# Proteome of engineered Pseudomonas putida KT2440 strain 2595 in deepwell culture at 8 h (1 to 241 of 2174)

Strain 2595 is an engineered derivative of Pseudomonas putida KT2440 used in work on isoprenol biosensing and strain engineering. The cells were grown in deepwell plates and harvested after 8 hours for whole-cell proteomics.

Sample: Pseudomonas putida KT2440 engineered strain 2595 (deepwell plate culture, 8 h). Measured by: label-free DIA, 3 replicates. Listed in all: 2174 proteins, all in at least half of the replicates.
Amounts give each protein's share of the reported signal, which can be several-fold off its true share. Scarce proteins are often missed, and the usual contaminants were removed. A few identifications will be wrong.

| rank | symbol | name | amount (%) |
| --- | --- | --- | --- |
| 1 | tufB | Elongation factor Tu-B | 3.6 |
| 2 | arcA | Arginine deiminase | 2 |
| 3 | groEL | Chaperonin GroEL | 1.4 |
| 4 | arcB | Ornithine carbamoyltransferase, catabolic | 1.3 |
| 5 | fusA | Elongation factor G 1 | 1.1 |
| 6 | PP_3839 | Alcohol dehydrogenase, zinc-containing | 1.1 |
| 7 | PP_0545 | Aldehyde dehydrogenase family protein | 0.88 |
| 8 | PP_1084 | Antioxidant, AhpC/Tsa family | 0.86 |
| 9 | atpD | ATP synthase subunit beta | 0.84 |
| 10 | rpsA | 30S ribosomal protein S1 | 0.76 |
| 11 | dnaK | Chaperone protein DnaK | 0.76 |
| 12 | rpoC | DNA-directed RNA polymerase subunit beta' | 0.75 |
| 13 | rpoB | DNA-directed RNA polymerase subunit beta | 0.72 |
| 14 | sucC | Succinate--CoA ligase [ADP-forming] subunit beta | 0.71 |
| 15 | acnB | Aconitate hydratase B | 0.69 |
| 16 | aceE | Pyruvate dehydrogenase E1 component | 0.68 |
| 17 | rplA | Large ribosomal subunit protein uL1 | 0.66 |
| 18 | rplL | Large ribosomal subunit protein bL12 | 0.65 |
| 19 | PP_4012 | Isocitrate dehydrogenase, NADP-dependent, monomeric-type | 0.62 |
| 20 | atpA | ATP synthase subunit alpha | 0.62 |
| 21 | tsf | Elongation factor Ts | 0.61 |
| 22 | rplB | Large ribosomal subunit protein uL2 | 0.55 |
| 23 | rpsD | Small ribosomal subunit protein uS4 | 0.51 |
| 24 | fliC | Flagellin | 0.5 |
| 25 | sucD | Succinyl-CoA ligase | 0.49 |
| 26 | maeB | Malic enzyme | 0.49 |
| 27 | PP_1015 | Sugar ABC transporter, periplasmic sugar-binding protein | 0.48 |
| 28 | rpsB | Small ribosomal subunit protein uS2 | 0.47 |
| 29 | PP_0397 | Protein kinase | 0.47 |
| 30 | lpdG | Dihydrolipoyl dehydrogenase | 0.46 |
| 31 | rplE | Large ribosomal subunit protein uL5 | 0.45 |
| 32 | PP_2648 | Universal stress protein family | 0.45 |
| 33 | groES | Co-chaperonin GroES | 0.45 |
| 34 | clpB | Chaperone protein ClpB | 0.44 |
| 35 | rpsG | Small ribosomal subunit protein uS7 | 0.44 |
| 36 | rplC | Large ribosomal subunit protein uL3 | 0.43 |
| 37 | pnp | Polyribonucleotide nucleotidyltransferase | 0.43 |
| 38 | hupB | DNA-binding protein HU-beta | 0.42 |
| 39 | tig | Trigger factor | 0.42 |
| 40 | carB | Carbamoyl phosphate synthase large chain | 0.41 |
| 41 | oprF | Outer membrane protein OprF | 0.41 |
| 42 | htpG | Chaperone protein HtpG | 0.41 |
| 43 | rpoA | DNA-directed RNA polymerase subunit alpha | 0.4 |
| 44 | proC-1 | Pyrroline-5-carboxylate reductase | 0.39 |
| 45 | cspA-2 | Cold shock protein CspA | 0.37 |
| 46 | rpsH | Small ribosomal subunit protein uS8 | 0.36 |
| 47 | rplO | Large ribosomal subunit protein uL15 | 0.36 |
| 48 | gap-1 | Glyceraldehyde-3-phosphate dehydrogenase | 0.35 |
| 49 | aceF | Acetyltransferase component of pyruvate dehydrogenase complex | 0.35 |
| 50 | rplJ | Large ribosomal subunit protein uL10 | 0.35 |
| 51 | rplD | Large ribosomal subunit protein uL4 | 0.35 |
| 52 | rplF | Large ribosomal subunit protein uL6 | 0.34 |
| 53 | eda | 2-dehydro-3-deoxyphosphogluconate aldolase/4-hydroxy-2-oxoglutarate aldolase | 0.34 |
| 54 | ilvC | Ketol-acid reductoisomerase (NADP(+)) | 0.34 |
| 55 | rplY | Large ribosomal subunit protein bL25 | 0.33 |
| 56 | kgdB | Dihydrolipoyllysine-residue succinyltransferase component of 2-oxoglutarate dehydrogenase complex | 0.32 |
| 57 | PP_0168 | Surface adhesion protein, putative | 0.32 |
| 58 | kgdA | 2-oxoglutarate dehydrogenase, E1 component | 0.32 |
| 59 | rpsQ | Small ribosomal subunit protein uS17 | 0.31 |
| 60 | rplI | Large ribosomal subunit protein bL9 | 0.31 |
| 61 | pgl | 6-phosphogluconolactonase | 0.3 |
| 62 | rpsE | Small ribosomal subunit protein uS5 | 0.3 |
| 63 | rpsC | Small ribosomal subunit protein uS3 | 0.3 |
| 64 | rpsJ | Small ribosomal subunit protein uS10 | 0.3 |
| 65 | rplU | Large ribosomal subunit protein bL21 | 0.29 |
| 66 | nrdA | Ribonucleoside-diphosphate reductase | 0.29 |
| 67 | PP_0258 | LysM domain protein | 0.29 |
| 68 | oadA | Oxaloacetate decarboxylase, alpha subunit | 0.29 |
| 69 | rplR | Large ribosomal subunit protein uL18 | 0.28 |
| 70 | trpE | Anthranilate synthase, component I | 0.28 |
| 71 | PP_4037 | Glutamate synthase, small subunit, putative | 0.28 |
| 72 | arcC | Carbamate kinase | 0.28 |
| 73 | leuA | 2-isopropylmalate synthase | 0.28 |
| 74 | kguD | 2-ketogluconate 6-phosphate reductase | 0.27 |
| 75 | PP_1210 | DNA-binding stress protein, putative | 0.27 |
| 76 | rpsI | Small ribosomal subunit protein uS9 | 0.27 |
| 77 | gltB | Glutamate synthase, large subunit | 0.26 |
| 78 | rpsM | Small ribosomal subunit protein uS13 | 0.26 |
| 79 | metK | S-adenosylmethionine synthase | 0.26 |
| 80 | rplP | Large ribosomal subunit protein uL16 | 0.26 |
| 81 | trpB | Tryptophan synthase beta chain | 0.26 |
| 82 | edd | 6-phosphogluconate dehydratase | 0.26 |
| 83 | acpP | Acyl carrier protein | 0.25 |
| 84 | infB | Translation initiation factor IF-2 | 0.25 |
| 85 | ppsA | Phosphoenolpyruvate synthase | 0.25 |
| 86 | rplS | Large ribosomal subunit protein bL19 | 0.25 |
| 87 | gap-2 | Glyceraldehyde-3-phosphate dehydrogenase | 0.25 |
| 88 | rne | Ribonuclease E | 0.24 |
| 89 | tyrB-1 | Aromatic-amino-acid aminotransferase | 0.24 |
| 90 | accC-2 | Acetyl-CoA carboxylase, biotin carboxylase | 0.24 |
| 91 | cysI | Sulphite reductase hemoprotein, beta subunit | 0.24 |
| 92 | PP_2080 | NAD-specific glutamate dehydrogenase | 0.24 |
| 93 | PP_4034 | N-carbamoyl-beta-alanine amidohydrolase, putative | 0.23 |
| 94 | hemN | Coproporphyrinogen-III oxidase | 0.23 |
| 95 | purA | Adenylosuccinate synthetase | 0.23 |
| 96 | rplK | Large ribosomal subunit protein uL11 | 0.23 |
| 97 | ndk | Nucleoside diphosphate kinase | 0.23 |
| 98 | valS | Valine--tRNA ligase | 0.23 |
| 99 | katG | Catalase-peroxidase | 0.23 |
| 100 | purL | Phosphoribosylformylglycinamidine synthase | 0.23 |
| 101 | nuoG | NADH-quinone oxidoreductase subunit G | 0.23 |
| 102 | cysNC | Sulfate adenylyltransferase subunit 1 | 0.22 |
| 103 | aspS | Aspartate--tRNA(Asp/Asn) ligase | 0.22 |
| 104 | zwf-1 | Glucose-6-phosphate 1-dehydrogenase | 0.22 |
| 105 | sdhA | Succinate dehydrogenase flavoprotein subunit | 0.21 |
| 106 | PP_1478 | Xenobiotic reductase, putative | 0.21 |
| 107 | rpsL | Small ribosomal subunit protein uS12 | 0.21 |
| 108 | glnA | Glutamine synthetase | 0.21 |
| 109 | PP_3784 | Conserved domain protein | 0.21 |
| 110 | PP_1018 | Sugar ABC transporter, ATP-binding subunit | 0.21 |
| 111 | rplT | Large ribosomal subunit protein bL20 | 0.2 |
| 112 | lysS | Lysine--tRNA ligase | 0.2 |
| 113 | alaS | Alanine--tRNA ligase | 0.2 |
| 114 | rplV | Large ribosomal subunit protein uL22 | 0.2 |
| 115 | PP_4038 | Dihydroorotate dehydrogenase family protein | 0.2 |
| 116 | PP_4202 | Electron transfer flavoprotein, beta subunit | 0.2 |
| 117 | PP_4473 | Aspartate kinase | 0.2 |
| 118 | rplN | Large ribosomal subunit protein uL14 | 0.2 |
| 119 | argG | Argininosuccinate synthase | 0.19 |
| 120 | sodB | Superoxide dismutase [Fe] | 0.19 |
| 121 | gltA | Citrate synthase | 0.19 |
| 122 | guaA | GMP synthase [glutamine-hydrolyzing] | 0.19 |
| 123 | PP_2187 | Universal stress protein family | 0.19 |
| 124 | rpsF | Small ribosomal subunit protein bS6 | 0.19 |
| 125 | potF-2 | Putrescine ABC transporter, periplasmic putrescine-binding protein | 0.19 |
| 126 | pepA | Probable cytosol aminopeptidase | 0.19 |
| 127 | rplX | Large ribosomal subunit protein uL24 | 0.19 |
| 128 | argS | Arginine--tRNA ligase | 0.18 |
| 129 | fda | Fructose-1,6-bisphosphate aldolase | 0.18 |
| 130 | rpmC | Large ribosomal subunit protein uL29 | 0.18 |
| 131 | clpX | ATP-dependent Clp protease ATP-binding subunit ClpX | 0.18 |
| 132 | eno | Enolase | 0.18 |
| 133 | rpmB | Large ribosomal subunit protein bL28 | 0.18 |
| 134 | icd | Isocitrate dehydrogenase | 0.18 |
| 135 | rpsK | Small ribosomal subunit protein uS11 | 0.17 |
| 136 | rpsR | Small ribosomal subunit protein bS18 | 0.17 |
| 137 | serA | D-3-phosphoglycerate dehydrogenase | 0.17 |
| 138 | rplQ | Large ribosomal subunit protein bL17 | 0.17 |
| 139 | atpF | ATP synthase subunit b | 0.17 |
| 140 | pykA | Pyruvate kinase | 0.17 |
| 141 | lon-2 | Lon protease | 0.17 |
| 142 | deaD | ATP-dependent RNA helicase DeaD | 0.17 |
| 143 | rho | Transcription termination factor Rho | 0.17 |
| 144 | gmd | GDP-mannose 4,6-dehydratase | 0.17 |
| 145 | PP_3379 | Epimerase KguE, putative | 0.17 |
| 146 | rpsP | Small ribosomal subunit protein bS16 | 0.17 |
| 147 | PP_5007 | Polyhydroxyalkanoate granule-associated protein GA2 | 0.17 |
| 148 | efp | Elongation factor P | 0.17 |
| 149 | prs | Ribose-phosphate pyrophosphokinase | 0.16 |
| 150 | fpr | Ferredoxin--NADP reductase | 0.16 |
| 151 | ilvE | Branched-chain-amino-acid aminotransferase | 0.16 |
| 152 | tolC | Agglutination protein | 0.16 |
| 153 | PP_1366 | Transcriptional regulator MvaT, P16 subunit | 0.16 |
| 154 | nusA | Transcription termination/antitermination protein NusA | 0.16 |
| 155 | PP_3775 | Sarcosine oxidase, putative | 0.16 |
| 156 | PP_0766 | DUF1329 domain-containing protein | 0.16 |
| 157 | acnA | Aconitate hydratase | 0.16 |
| 158 | leuB | 3-isopropylmalate dehydrogenase | 0.15 |
| 159 | prlC | Oligopeptidase A | 0.15 |
| 160 | PP_3783 | Syringomycin biosynthesis enzyme 2 | 0.15 |
| 161 | PP_0897 | Fumarate hydratase, class I | 0.15 |
| 162 | rpsU | Small ribosomal subunit protein bS21 | 0.15 |
| 163 | ilvD | Dihydroxy-acid dehydratase | 0.15 |
| 164 | rpsS | Small ribosomal subunit protein uS19 | 0.15 |
| 165 | adk | Adenylate kinase | 0.15 |
| 166 | clpA | ATP-dependent Clp protease, ATP-binding subunit ClpA | 0.15 |
| 167 | kguK | 2-ketogluconate kinase | 0.15 |
| 168 | glyA2 | Serine hydroxymethyltransferase 2 | 0.15 |
| 169 | katA | Catalase | 0.15 |
| 170 | PP_2335 | Citrate synthase | 0.15 |
| 171 | PP_2928 | Saccharopine dehydrogenase | 0.15 |
| 172 | sdhB | Succinate dehydrogenase, iron-sulfur protein | 0.15 |
| 173 | pyrG | CTP synthase | 0.14 |
| 174 | PP_3089 | Type VI secretion system effector, Hcp1 family | 0.14 |
| 175 | PP_4201 | Electron transfer flavoprotein, alpha subunit | 0.14 |
| 176 | tufA | Elongation factor Tu-A | 0.14 |
| 177 | ileS | Isoleucine--tRNA ligase | 0.14 |
| 178 | oprI | Outer membrane lipoprotein OprI | 0.14 |
| 179 | rplM | Large ribosomal subunit protein uL13 | 0.14 |
| 180 | trpA | Tryptophan synthase alpha chain | 0.14 |
| 181 | PP_0806 | Surface adhesion protein, putative | 0.14 |
| 182 | accC-1 | Acetyl-CoA carboxylase, biotin carboxylase | 0.14 |
| 183 | glyS | Glycine--tRNA ligase beta subunit | 0.14 |
| 184 | PP_1071 | Amino acid ABC transporter, periplasmic amino acid-binding protein | 0.14 |
| 185 | hslU | ATP-dependent protease ATPase subunit HslU | 0.14 |
| 186 | rplW | Large ribosomal subunit protein uL23 | 0.13 |
| 187 | cynT | Carbonic anhydrase | 0.13 |
| 188 | pal | Peptidoglycan-associated lipoprotein | 0.13 |
| 189 | atpG | ATP synthase gamma chain | 0.13 |
| 190 | PP_0985 | Cold-shock domain family protein | 0.13 |
| 191 | leuC | 3-isopropylmalate dehydratase large subunit | 0.13 |
| 192 | PP_0674 | ABC transporter, ATP-binding protein | 0.13 |
| 193 | PP_5044 | GTP-binding protein TypA/BipA | 0.13 |
| 194 | ftsZ | Cell division protein FtsZ | 0.13 |
| 195 | trx-2 | Thioredoxin | 0.13 |
| 196 | rpsN | Small ribosomal subunit protein uS14 | 0.12 |
| 197 | grpE | Protein GrpE | 0.12 |
| 198 | fabV | Enoyl-[acyl-carrier-protein] reductase [NADH] | 0.12 |
| 199 | PP_2052 | Hydrolase, haloacid dehalogenase-like family | 0.12 |
| 200 | PP_1786 | Glycosyl transferase, putative | 0.12 |
| 201 | purB | Adenylosuccinate lyase | 0.12 |
| 202 | nuoC | NADH-quinone oxidoreductase subunit C/D | 0.12 |
| 203 | acsA1 | Acetyl-coenzyme A synthetase 1 | 0.12 |
| 204 | thrC | Threonine synthase | 0.12 |
| 205 | PP_2336 | Aconitate hydratase, putative | 0.12 |
| 206 | tktA | Transketolase | 0.12 |
| 207 | PP_3777 | Methyltransferase domain-containing protein | 0.12 |
| 208 | PP_1099 | Cold-shock domain family protein | 0.12 |
| 209 | secA | Protein translocase subunit SecA | 0.12 |
| 210 | ansB | Glutaminase-asparaginase | 0.11 |
| 211 | guaB | Inosine-5'-monophosphate dehydrogenase | 0.11 |
| 212 | thrS | Threonine--tRNA ligase | 0.11 |
| 213 | ilvB | Acetolactate synthase | 0.11 |
| 214 | leuS | Leucine--tRNA ligase | 0.11 |
| 215 | pepN | Aminopeptidase N | 0.11 |
| 216 | ccoP-1 | Cbb3-type cytochrome c oxidase subunit | 0.11 |
| 217 | davT | 5-aminovalerate aminotransferase DavT | 0.11 |
| 218 | proS | Proline--tRNA ligase | 0.11 |
| 219 | asd | Aspartate-semialdehyde dehydrogenase | 0.11 |
| 220 | pheT | Phenylalanine--tRNA ligase beta subunit | 0.11 |
| 221 | ppiC-2 | Peptidyl-prolyl cis-trans isomerase C | 0.11 |
| 222 | gyrA | DNA gyrase subunit A | 0.11 |
| 223 | trpC | Indole-3-glycerol phosphate synthase | 0.11 |
| 224 | PP_3443 | Glyceraldehyde-3-phosphate dehydrogenase, putative | 0.11 |
| 225 | trpD | Anthranilate phosphoribosyltransferase | 0.11 |
| 226 | PP_1791 | Aldolase/synthase, putative | 0.11 |
| 227 | thiC | Phosphomethylpyrimidine synthase | 0.11 |
| 228 | glgP | Alpha-1,4 glucan phosphorylase | 0.1 |
| 229 | rpoD | RNA polymerase sigma factor RpoD | 0.1 |
| 230 | pgi2 | Glucose-6-phosphate isomerase 2 | 0.1 |
| 231 | PP_1325 | Lipoprotein, putative | 0.1 |
| 232 | purC | Phosphoribosylaminoimidazole-succinocarboxamide synthase | 0.1 |
| 233 | nrdB | Ribonucleoside-diphosphate reductase subunit beta | 0.1 |
| 234 | purH | Bifunctional purine biosynthesis protein PurH | 0.098 |
| 235 | PP_0913 | Imelysin-like domain-containing protein | 0.097 |
| 236 | hpf | Ribosome hibernation promoting factor | 0.096 |
| 237 | PP_2036 | Dihydrodipicolinate synthase, putative | 0.095 |
| 238 | davD | Glutarate-semialdehyde dehydrogenase | 0.095 |
| 239 | frr | Ribosome-recycling factor | 0.095 |
| 240 | infC | Translation initiation factor IF-3 | 0.095 |
| 241 | tpx | Probable thiol peroxidase | 0.094 |

Elongation factors, chaperones, ribosomal proteins and central metabolic enzymes dominate, as expected for a growing culture. Arginine deiminase and catabolic ornithine carbamoyltransferase rank near the top, and the zinc-containing alcohol dehydrogenase PP_3839 is also highly abundant.